Shisa family member 7 (Shisa7) in Rattus norvegicus

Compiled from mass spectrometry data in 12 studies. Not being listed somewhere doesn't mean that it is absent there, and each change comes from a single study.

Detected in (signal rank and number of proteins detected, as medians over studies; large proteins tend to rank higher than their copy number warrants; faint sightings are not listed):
medial prefrontal cortex	rank 1200 of 4500 (1 study)
hippocampus	rank 1700 of 4800 (7 studies, 1300 to 2200)
medial amygdala	rank 2200 of 4500 (1 study)
nucleus accumbens	rank 2700 of 5900 (2 studies, 1600 to 3700)
frontal cortex	rank 3200 of 5800 (2 studies, 2100 to 4200)

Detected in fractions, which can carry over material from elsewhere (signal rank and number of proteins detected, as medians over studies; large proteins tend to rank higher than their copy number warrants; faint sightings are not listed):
cortical neurons, cell surface	rank 91 of 830 (1 study)